Integrin beta (ITGB1) in Felis catus

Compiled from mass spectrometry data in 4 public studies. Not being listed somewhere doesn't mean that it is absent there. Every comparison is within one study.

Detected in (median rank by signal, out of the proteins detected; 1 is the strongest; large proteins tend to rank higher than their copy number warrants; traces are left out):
* renal medulla | #190 of 2400 (1 study)
* renal cortex | #230 of 2600 (1 study)
* adipose tissue | #98 of 350 (1 study)
* blood serum | #280 of 1600 (1 study)
* connective tissue | #570 of 1800 (1 study)
* oocytes | #790 of 3200 (1 study)
* skeletal muscle | #1100 of 2100 (1 study)